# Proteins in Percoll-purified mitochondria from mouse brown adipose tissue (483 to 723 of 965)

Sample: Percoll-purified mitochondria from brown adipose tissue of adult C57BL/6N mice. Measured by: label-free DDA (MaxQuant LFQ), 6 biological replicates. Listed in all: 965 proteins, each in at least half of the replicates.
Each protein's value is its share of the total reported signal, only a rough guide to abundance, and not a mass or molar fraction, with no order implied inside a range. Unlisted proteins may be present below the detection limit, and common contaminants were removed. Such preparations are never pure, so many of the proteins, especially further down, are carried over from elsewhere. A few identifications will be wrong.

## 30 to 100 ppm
Alanine--tRNA ligase, mitochondrial (Aars2) [Q14CH7]
ATP-binding cassette sub-family B member 10, mitochondrial (Abcb10) [Q9JI39]
Iron-sulfur clusters transporter ABCB7, mitochondrial (Abcb7) [Q61102]
Long-chain-fatty-acid--CoA ligase 5 (Acsl5) [Q8JZR0]
Actin, alpha cardiac muscle 1 (Actc1) [P68033]
AarF domain-containing protein kinase 1 (Adck1) [Q9D0L4]
Mitochondrial inner membrane m-AAA protease component AFG3L1 (Afg3l1) [Q920A7]
5-aminolevulinate synthase, non-specific, mitochondrial (Alas1) [Q8VC19]
Armadillo repeat-containing protein 1 (Armc1) [Q9D7A8]
Outer mitochondrial transmembrane helix translocase (Atad1) [Q9D5T0]
B-cell receptor-associated protein 31 (Bcap31) [Q61335]
BolA-like protein 1 (Bola1) [Q9D8S9]
Basigin (Bsg) [P18572]
Carbonic anhydrase 3 (Ca3) [P16015]
Probable cysteine--tRNA ligase, mitochondrial (Cars2) [G3X975]
Platelet glycoprotein 4 (Cd36) [Q08857]
Chymase (Cma1) [P21844]
COX assembly mitochondrial protein homolog (Cmc1) [Q9CPZ8]
COX assembly mitochondrial protein 2 homolog (Cmc2) [Q8K199]
Cytochrome c oxidase assembly factor 7 (Coa7) [Q921H9]
Catechol O-methyltransferase domain-containing protein 1 (Comtd1) [Q8BIG7]
Cardiolipin synthase (CMP-forming) (Crls1) [Q80ZM8]
Quinone oxidoreductase-like protein 2 (Cryzl2) [Q3UNZ8]
Dehydrogenase/reductase SDR family member 1 (Dhrs1) [Q99L04]
Dehydrogenase/reductase SDR family member 7B (Dhrs7b) [Q99J47]
Distal membrane-arm assembly complex protein 1 (Dmac1) [Q9CQ00]
DnaJ homolog subfamily C member 15 (Dnajc15) [Q78YY6]
EH domain-containing protein 2 (Ehd2) [Q8BH64]
Endonuclease G, mitochondrial (Endog) [O08600]
Fatty acid-binding protein 5 (Fabp5) [Q05816]
Phenylalanine--tRNA ligase, mitochondrial (Fars2) [Q99M01]
FAD synthase (Flad1) [Q8R123]
Glycine--tRNA ligase (Gars1) [Q9CZD3]
2-amino-3-ketobutyrate coenzyme A ligase, mitochondrial (Gcat) [O88986]
Growth hormone-inducible transmembrane protein (Ghitm) [Q91VC9]
Glucose-6-phosphate isomerase (Gpi) [P06745]
Glutathione peroxidase 1 (Gpx1) [P11352]
G-rich sequence factor 1 (Grsf1) [Q8C5Q4]
Glutathione reductase, mitochondrial (Gsr) [P47791]
Translation factor Guf1, mitochondrial (Guf1) [Q8C3X4]
Haloacid dehalogenase-like hydrolase domain-containing protein 2 (Hdhd2) [Q3UGR5]
Haloacid dehalogenase-like hydrolase domain-containing protein 3 (Hdhd3) [Q9CYW4]
Heme-binding protein 1 (Hebp1) [Q9R257]
HIG1 domain family member 2A (Higd2a) [Q9CQJ1]
Iron-sulfur cluster co-chaperone protein HscB (Hscb) [Q8K3A0]
Very-long-chain 3-oxoacyl-CoA reductase (Hsd17b12) [O70503]
Serine protease HTRA2, mitochondrial (Htra2) [Q9JIY5]
Insulin-degrading enzyme (Ide) [Q9JHR7]
Isochorismatase domain-containing protein 2B (Isoc2b) [Q9DCC7]
Lysine--tRNA ligase (Kars1) [Q99MN1]
Alpha-ketoglutarate dehydrogenase component 4 (Kgd4) [Q9CQX8]
Kelch domain-containing protein 7A (Klhdc7a) [A2APT9]
Serine beta-lactamase-like protein LACTB, mitochondrial (Lactb) [Q9EP89]
Endoribonuclease LACTB2 (Lactb2) [Q99KR3]
Lipoyl synthase, mitochondrial (Lias) [Q99M04]
Complex III assembly factor LYRM7 (Lyrm7) [Q9DA03]
Amine oxidase [flavin-containing] A (Maoa) [Q64133]
Malonyl-CoA-acyl carrier protein transacylase, mitochondrial (Mcat) [Q8R3F5]
Mast cell protease 4 (Mcpt4) [P21812]
Mitochondrial calcium uniporter regulator 1 (Mcur1) [Q9CXD6]
Glutathione S-transferase 3, mitochondrial (Mgst3) [Q9CPU4]
Protein MIX23 (Mix23) [Q8R3Q6]
Large ribosomal subunit protein uL10m (Mrpl10) [Q3TBW2]
Large ribosomal subunit protein uL15m (Mrpl15) [Q9CPR5]
Large ribosomal subunit protein uL16m (Mrpl16) [Q99N93]
Large ribosomal subunit protein bL17m (Mrpl17) [Q9D8P4]
Large ribosomal subunit protein bL19m (Mrpl19) [Q9D338]
Large ribosomal subunit protein uL22m (Mrpl22) [Q8BU88]
Large ribosomal subunit protein uL23m (Mrpl23) [O35972]
Large ribosomal subunit protein uL24m (Mrpl24) [Q9CQ06]
Large ribosomal subunit protein bL27m (Mrpl27) [Q99N92]
Large ribosomal subunit protein bL28m (Mrpl28) [Q9D1B9]
Large ribosomal subunit protein uL3m (Mrpl3) [Q99N95]
Large ribosomal subunit protein mL38 (Mrpl38) [Q8K2M0]
Large ribosomal subunit protein uL4m (Mrpl4) [Q9DCU6]
Large ribosomal subunit protein mL43 (Mrpl43) [Q99N89]
Large ribosomal subunit protein mL48 (Mrpl48) [Q8JZS9]
Large ribosomal subunit protein mL49 (Mrpl49) [Q9CQ40]
Large ribosomal subunit protein mL50 (Mrpl50) [Q8VDT9]
Large ribosomal subunit protein mL54 (Mrpl54) [Q9CPW3]
Large ribosomal subunit protein mL55 (Mrpl55) [Q9CZ83]
Large ribosomal subunit protein mL62 (Mrpl58) [Q8R035]
Large ribosomal subunit protein bL9m (Mrpl9) [Q99N94]
Small ribosomal subunit protein bS16m (Mrps16) [Q9CPX7]
Small ribosomal subunit protein uS17m (Mrps17) [Q9CQE3]
Small ribosomal subunit protein mS40 (Mrps18b) [Q99N84]
Small ribosomal subunit protein uS2m (Mrps2) [Q924T2]
Small ribosomal subunit protein bS21m (Mrps21) [P58059]
Small ribosomal subunit protein uS3m (Mrps24) [Q9CQV5]
Small ribosomal subunit protein mS25 (Mrps25) [Q9D125]
Translation initiation factor IF-2, mitochondrial (Mtif2) [Q91YJ5]
Mitochondrial transcription rescue factor 1 (Mtres1) [Q9CQF4]
NADH dehydrogenase [ubiquinone] 1 alpha subcomplex assembly factor 3 (Ndufaf3) [Q9JKL4]
Arginine-hydroxylase NDUFAF5, mitochondrial (Ndufaf5) [A2APY7]
Deaminated glutathione amidase (Nit1) [Q8VDK1]
Neurolysin, mitochondrial (Nln) [Q91YP2]
NLR family member X1 (Nlrx1) [Q3TL44]
Nucleoside diphosphate kinase B (Nme2) [Q01768]
Iron-sulfur cluster transfer protein NUBPL (Nubpl) [Q9CWD8]
Optic atrophy 3 protein homolog (Opa3) [Q505D7]
Oxidoreductase-like domain-containing protein 1 (Oxld1) [Q9CR10]
Protein disulfide-isomerase A3 (Pdia3) [P27773]
Protein PET100 homolog, mitochondrial (Pet100) [P0DJE0]
Phosphatidylserine decarboxylase proenzyme, mitochondrial (Pisd) [Q8BSF4]
Perilipin-1 (Plin1) [Q8CGN5]
Calcium-independent phospholipase A2-gamma (Pnpla8) [Q8K1N1]
NADPH--cytochrome P450 reductase (Por) [P37040]
Protoporphyrinogen oxidase (Ppox) [P51175]
Phosphatidylglycerophosphatase and protein-tyrosine phosphatase 1 (Ptpmt1) [Q66GT5]
Pyrroline-5-carboxylate reductase 2 (Pycr2) [Q922Q4]
Dihydropteridine reductase (Qdpr) [Q8BVI4]
Ras-related protein Rab-14 (Rab14) [Q91V41]
Ras-related protein Rab-2A (Rab2a) [P53994]
Ras-related protein Rab-5C (Rab5c) [P35278]
Retinol dehydrogenase 13 (Rdh13) [Q8CEE7]
Receptor expression-enhancing protein 5 (Reep5) [Q60870]
Mitochondrial Rho GTPase 1 (Rhot1) [Q8BG51]
Mitochondrial Rho GTPase 2 (Rhot2) [Q8JZN7]
2-iminobutanoate/2-iminopropanoate deaminase (Rida) [P52760]
Required for meiotic nuclear division protein 1 homolog (Rmnd1) [Q8CI78]
Reactive oxygen species modulator 1 (Romo1) [P60603]
Reticulon-4 (Rtn4) [Q99P72]
Serine--tRNA ligase, mitochondrial (Sars2) [Q9JJL8]
Protein SCO2 homolog, mitochondrial (Sco2) [Q8VCL2]
Succinate dehydrogenase cytochrome b560 subunit, mitochondrial (Sdhc) [Q9CZB0]
Mitochondrial dicarboxylate carrier (Slc25a10) [Q9QZD8]
Proton-coupled zinc antiporter SLC30A9, mitochondrial (Slc30a9) [Q5IRJ6]
Succinyl-CoA:glutarate CoA-transferase (Sugct) [Q7TNE1]
ATP-dependent RNA helicase SUPV3L1, mitochondrial (Supv3l1) [Q80YD1]
Synaptojanin-2-binding protein (Synj2bp) [Q9D6K5]
L-threonine aldolase (Tha1) [Q6XPS7]
Mitochondrial import inner membrane translocase subunit Tim23 (Timm23) [Q9WTQ8]
Transmembrane protein 11, mitochondrial (Tmem11) [Q8BK08]
Transmembrane protein 126A (Tmem126a) [Q9D8Y1]
Trimethyllysine dioxygenase, mitochondrial (Tmlhe) [Q91ZE0]
Mitochondrial import receptor subunit TOM5 homolog (Tomm5) [B1AXP6]
tRNA methyltransferase 10 homolog C (Trmt10c) [Q3UFY8]
Ubiquinol-cytochrome c reductase complex assembly factor 1 (Uqcc1) [Q9CWU6]
Ubiquinol-cytochrome c reductase complex assembly factor 2 (Uqcc2) [Q9CQY6]
Ubiquinol-cytochrome c reductase complex assembly factor 5 (Uqcc5) [Q8C1Q6]
Ubiquinol-cytochrome c reductase complex assembly factor 6 (Uqcc6) [Q8BTC1]
Vesicle-associated membrane protein-associated protein A (Vapa) [Q9WV55]
Vimentin (Vim) [P20152]
Tryptophan--tRNA ligase, mitochondrial (Wars2) [Q9CYK1]
Xaa-Pro aminopeptidase 3 (Xpnpep3) [B7ZMP1]

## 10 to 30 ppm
3-ketoacyl-CoA thiolase A, peroxisomal (Acaa1a) [Q921H8]
Acyl-coenzyme A thioesterase 11 (Acot11) [Q8VHQ9]
Tartrate-resistant acid phosphatase type 5 (Acp5) [Q05117]
1-acyl-sn-glycerol-3-phosphate acyltransferase beta (Agpat2) [Q8K3K7]
Aldo-keto reductase family 1 member A1 (Akr1a1) [Q9JII6]
Aldehyde dehydrogenase family 3 member A2 (Aldh3a2) [P47740]
Adipocyte plasma membrane-associated protein (Apmap) [Q9D7N9]
Astrotactin-2 (Astn2) [Q80Z10]
ATP synthase mitochondrial F1 complex assembly factor 1 (Atpaf1) [Q811I0]
Calnexin (Canx) [P35564]
Coiled-coil domain-containing protein 127 (Ccdc127) [Q3TC33]
UMP-CMP kinase (Cmpk1) [Q9DBP5]
Ubiquinone biosynthesis protein COQ4 homolog, mitochondrial (Coq4) [Q8BGB8]
Atypical kinase COQ8B, mitochondrial (Coq8b) [Q566J8]
Heme A synthase COX15 (Cox15) [Q8BJ03]
NADH-cytochrome b5 reductase 1 (Cyb5r1) [Q9DB73]
Sterol 26-hydroxylase, mitochondrial (Cyp27a1) [Q9DBG1]
Aspartate--tRNA ligase, mitochondrial (Dars2) [Q8BIP0]
ATP synthase subunit s, mitochondrial (Dmac2l) [Q9CRA7]
Mitochondrial import inner membrane translocase subunit TIM14 (Dnajc19) [Q9CQV7]
DnaJ homolog subfamily C member 28 (Dnajc28) [Q8VCE1]
Aspartyl aminopeptidase (Dnpep) [Q9Z2W0]
Nondiscriminating glutamyl-tRNA synthetase EARS2, mitochondrial (Ears2) [Q9CXJ1]
Bis(5'-adenosyl)-triphosphatase (Fhit) [O89106]
Peptidyl-prolyl cis-trans isomerase FKBP8 (Fkbp8) [O35465]
Protein FMC1 homolog (Fmc1) [Q9CR13]
Flavin-containing monooxygenase 1 (Fmo1) [P50285]
FAD-dependent oxidoreductase domain-containing protein 1 (Foxred1) [Q3TQB2]
Glutamyl-tRNA(Gln) amidotransferase subunit B, mitochondrial (Gatb) [Q99JT1]
FAD-linked sulfhydryl oxidase ALR (Gfer) [P56213]
Glutaredoxin-2, mitochondrial (Glrx2) [Q923X4]
Glutamine synthetase (Glul) [P15105]
Predicted gene, 56451 (Gm56451) [A0A338P6I9]
Guanine nucleotide-binding protein G(I)/G(S)/G(T) subunit beta-1 (Gnb1) [P62874]
HCLS1-associated protein X-1 (Hax1) [O35387]
Protein HTATIP2 (Htatip2) [Q9Z2G9]
Isoamyl acetate-hydrolyzing esterase 1 homolog (Iah1) [Q9DB29]
Isopentenyl-diphosphate Delta-isomerase 1 (Idi1) [G3XA48]
L-lactate dehydrogenase A chain (Ldha) [P06151]
Lysophospholipase-like protein 1 (Lyplal1) [Q3UFF7]
LYR motif-containing protein 2 (Lyrm2) [Q8R033]
Calcium uniporter protein, mitochondrial (Mcu) [Q3UMR5]
Malate dehydrogenase, cytoplasmic (Mdh1) [P14152]
Mitochondrial fission factor (Mff) [Q6PCP5]
Mitofusin-1 (Mfn1) [Q811U4]
Molybdenum cofactor biosynthesis protein 1 (Mocs1) [Q5RKZ7]
Large ribosomal subunit protein uL14m (Mrpl14) [Q9D1I6]
Large ribosomal subunit protein uL18m (Mrpl18) [Q9CQL5]
Large ribosomal subunit protein bL32m (Mrpl32) [Q9DCI9]
Large ribosomal subunit protein mL63 (Mrpl57) [Q9CQF8]
Small ribosomal subunit protein uS10m (Mrps10) [Q80ZK0]
Small ribosomal subunit protein uS14m (Mrps14) [Q9CR88]
Large ribosomal subunit protein mL66 (Mrps18a) [Q99N85]
Small ribosomal subunit protein mS33 (Mrps33) [Q9D2R8]
Transcription termination factor 2, mitochondrial (Mterf2) [Q8BKY8]
Mitochondrial fission regulator 1-like (Mtfr1l) [Q9CWE0]
5-formyltetrahydrofolate cyclo-ligase (Mthfs) [Q9D110]
Translation initiation factor IF-3, mitochondrial (Mtif3) [Q9CZD5]
Poly(A) RNA polymerase, mitochondrial (Mtpap) [Q9D0D3]
Myosin-10 (Myh10) [Q5SV64]
NADH dehydrogenase (ubiquinone) complex I, assembly factor 6 (Ndufaf6) [A2AIL4]
Mitochondrial coenzyme A diphosphatase NUDT8 (Nudt8) [Q9CR24]
Peroxisomal trans-2-enoyl-CoA reductase (Pecr) [Q99MZ7]
Peroxiredoxin-1 (Prdx1) [P35700]
Glutamyl-tRNA(Gln) amidotransferase subunit A, mitochondrial (Qrsl1) [Q9CZN8]
Ras-related protein Rab-5A (Rab5a) [Q9CQD1]
Ras-related protein Rab-5B (Rab5b) [P61021]
Ras-related protein Rab-6A (Rab6a) [P35279]
Retinol dehydrogenase 14 (Rdh14) [Q9ERI6]
Oligoribonuclease, mitochondrial (Rexo2) [Q9D8S4]
Saccharopine dehydrogenase-like oxidoreductase (Sccpdh) [Q8R127]
Acyl-CoA desaturase 1 (Scd1/Scd3/Scd2) [P13516]
Succinate dehydrogenase assembly factor 4, mitochondrial (Sdhaf4) [Q8BTE0]
Serpin H1 (Serpinh1) [P19324]
NAD-dependent protein deacetylase sirtuin-3 (Sirt3) [Q8R104]
Mitochondrial adenyl nucleotide antiporter SLC25A23 (Slc25a23) [Q6GQS1]
Solute carrier family 25 member 32 (Slc25a32) [Q8BMG8]
Mitochondrial outer membrane protein SLC25A46 (Slc25a46) [Q9CQS4]
Small integral membrane protein 12 (Smim12) [Q78RX3]
Small integral membrane protein 20 (Smim20) [D3Z7Q2]
Gene model 561, (NCBI) (Smim26) [Q3V460]
Phosphatidate cytidylyltransferase, mitochondrial (Tamm41) [Q3TUH1]
Tudor and KH domain-containing protein (Tdrkh) [Q80VL1]
Very-long-chain enoyl-CoA reductase (Tecr) [Q9CY27]
Transcription elongation factor, mitochondrial (Tefm) [Q5SSK3]
Mitochondrial import inner membrane translocase subunit Tim10 B (Timm10b) [Q9WV96]
Mitochondrial import inner membrane translocase subunit Tim17-A (Timm17a) [Q9Z0V8]
Mitochondrial import inner membrane translocase subunit Tim17-B (Timm17b) [Q9Z0V7]
Mitochondrial import inner membrane translocase subunit Tim8 A (Timm8a1) [Q9WVA2]
Complex I assembly factor TIMMDC1, mitochondrial (Timmdc1) [Q8BUY5]
Transmembrane protein 177 (Tmem177) [Q8BPE4]
Transmembrane protein 65 (Tmem65) [Q4VAE3]
Mitochondrial tRNA-specific 2-thiouridylase 1 (Trmu) [Q9DAT5]
CCA tRNA nucleotidyltransferase 1, mitochondrial (Trnt1) [Q8K1J6]
Thiosulfate sulfurtransferase/rhodanese-like domain-containing protein 3 (Tstd3) [Q9D0B5]
Intermembrane lipid transfer protein VPS13A (Vps13a) [Q5H8C4]